== Tspan2 (Tetraspanin-2) in Mus musculus [Q922J6] ==

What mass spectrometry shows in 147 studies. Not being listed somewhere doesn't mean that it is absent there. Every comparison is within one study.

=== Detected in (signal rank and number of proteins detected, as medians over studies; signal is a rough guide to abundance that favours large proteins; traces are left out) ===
brainstem  no. 640 of 5000 (2 studies, 170 to 1100)
hypothalamus  no. 680 of 5000 (8 studies, middle half 580 to 810)
spinal cord  no. 780 of 3400 (4 studies, 200 to 2200)
cerebellum  no. 1000 of 5700 (8 studies, middle half 900 to 1700)
nucleus accumbens  no. 630 of 1900 (3 studies, 570 to 3100)
frontal cortex  no. 980 of 4000 (2 studies, 890 to 1100)
corpus callosum  no. 1100 of 5100 (2 studies, 53 to 2200)
superior mesenteric artery  no. 770 of 2400 (1 study)
ventral tegmental area  no. 890 of 3200 (1 study)
hippocampus  no. 1100 of 4300 (38 studies, middle half 630 to 1400)
striatum  no. 1300 of 5700 (7 studies, 620 to 2600)
brain  no. 1600 of 5600 (34 studies, middle half 920 to 2500)
cortex  no. 1200 of 3400 (4 studies, 520 to 1500)
thalamus  no. 2000 of 8800 (1 study)
brain endothelial cells  no. 1900 of 5800 (2 studies, 1600 to 2100)
thoracic aorta  no. 2200 of 7900 (1 study)
podocytes  no. 1600 of 3500 (1 study)
cerebral cortex  no. 1900 of 5000 (13 studies, middle half 1400 to 2700)
glomeruli  no. 3300 of 9700 (1 study)
cortical GFP-negative cells  no. 2500 of 4700 (1 study)
microglia  no. 2900 of 6000 (3 studies, 2800 to 3000)
hippocampal graft (Homo sapiens with Mus musculus)  no. 3300 of 7600 (1 study)
stomach  no. 4000 of 8000 (2 studies, 3200 to 4800)
kidney glomerulus  no. 4600 of 8800 (1 study)
intestine  no. 4500 of 8000 (1 study)
prefrontal cortex  no. 4200 of 6200 (1 study)
primary neurons  no. 5900 of 9200 (1 study)
colon  no. 6000 of 8800 (1 study)

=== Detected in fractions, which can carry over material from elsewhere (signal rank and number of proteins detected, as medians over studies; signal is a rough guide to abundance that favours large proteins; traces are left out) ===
brain, myelin  no. 27 of 600 (4 studies, 25 to 46)
brain, extracellular vesicles  no. 74 of 1300 (3 studies, 59 to 160)
brain and spinal cord, myelin  no. 310 of 4400 (1 study)
hippocampus, synaptic membranes  no. 530 of 2900 (1 study)
hippocampus, synaptosomes  no. 770 of 5600 (2 studies, 590 to 960)
striatum, synaptic membranes  no. 570 of 3000 (1 study)
cerebellum, synaptic membranes  no. 600 of 3000 (1 study)
synaptosomes  no. 670 of 3000 (1 study)
cerebral cortex, synaptosomes  no. 1200 of 8100 (1 study)
striatum, synaptosomes  no. 1300 of 7800 (1 study)
brain, synaptoneurosomes  no. 1100 of 4300 (1 study)

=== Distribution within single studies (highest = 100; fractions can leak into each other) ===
podocytes 100
brain 100, kidney 13, liver 11
microglia 100
cerebellum 100, hippocampus 56, cerebral cortex 40
brain 100, liver 9, kidney 6
brain 100, lung 7, stomach 5, large intestine 4
dorsal spinal cord 100, sciatic nerve 1, dorsal root ganglion 1

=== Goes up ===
primary B cells from mouse lymph nodes; activated vs naive: quantified only in Activated control (n=3)
B cells purified from lymph nodes of adult C57BL/6 mice; anti-CD40 (40 h) vs naive: quantified only in CD40 (n=3)
brain of C57BL/6J mice; 4 weeks vs 1 week of age: 28× (n=9)
mouse embryonic fibroblasts and early iPSC colonies during reprogramming with Yamanaka factors; CYLD-deficient vs wild-type, day 3 of reprogramming: 2.9× (n=3)
left ventricle of male C57BL/6J mice; old (20 months) vs young (3 months): 1.6× (n=5)
right ventricle of male C57BL/6J mice; old (20 months) vs young (3 months): 1.6× (n=5)

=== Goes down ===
primary B cells from mouse lymph nodes; MYCi361 vs untreated, both activated: 2.9× (n=3)
splenic CD23+ B cells from mice, purified and stimulated in vitro; TLR9 ligand added vs none, in wild-type B cells stimulated with anti-IgM and anti-CD40: 1.5× (n=4)
splenic CD23+ B cells from mice, purified and stimulated in vitro; TLR9 ligand added vs none, in Rock1 knockout B cells stimulated with anti-IgM and anti-CD40: 1.8× (n=4)
membrane fraction of bone marrow cells from INR leukemic mice co-cultured with bone marrow endothelial cells; Compound 27 Elovl1 inhibitor (7 days) vs vehicle: 2.7× (n=3)
cerebellum of adult mice; insulin glargine vs vehicle, in Atm knockout: 2× (n=3)
mouse embryonic fibroblasts and early iPSC colonies during reprogramming with Yamanaka factors; day 3 vs day 0 of reprogramming, wild-type: 3.5× (n=3)
mouse embryonic fibroblasts and early iPSC colonies during reprogramming with Yamanaka factors; day 3 vs day 0 of reprogramming, CYLD-deficient: 2.5× (n=3)
lung of adult C57BL/6J mice; bleomycin (21 days) vs PBS, in wild type: 1.5× (n=3)
superior mesenteric artery of 14-week-old mice; smooth muscle-specific LRP1 knockout vs wild type: 4.5× (n=4)

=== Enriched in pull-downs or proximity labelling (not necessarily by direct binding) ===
streptavidin pull-downs of biotinylated proteins from isolated cortical blood vessels of adult mice with astrocyte-specific AAV expression; astrocyte TurboID endfoot pull-down vs tdTomato control pull-down, both PBS-injected: 2.8× (n=3)
streptavidin pull-downs of biotinylated proteins from isolated cortical blood vessels of adult mice with astrocyte-specific AAV expression; astrocyte TurboID endfoot pull-down vs tdTomato control pull-down, both LPS-injected: 6.4× (n=3)
biotinylated proteins captured from hippocampal CA1 of mice; PSD95-TurboID in stratum oriens vs control TurboID: 3× (n=4)

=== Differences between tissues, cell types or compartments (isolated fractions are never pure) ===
Mus musculus; isolated brain endothelial cells vs full brain tissue: 7.3× lower (n=4)
Mus musculus; dorsal spinal cord vs dorsal root ganglia: 100× higher (n=6)
Mus musculus; kidney vs brain: 7.9× lower (n=2)
Mus musculus; kidney vs brain: 17× lower (n=2)
Mus musculus; liver vs brain: 9.5× lower (n=2)
Mus musculus; liver vs brain: 12× lower (n=2)
Mus musculus; podocytes vs endothelial cells: quantified only in podocyte (n=5)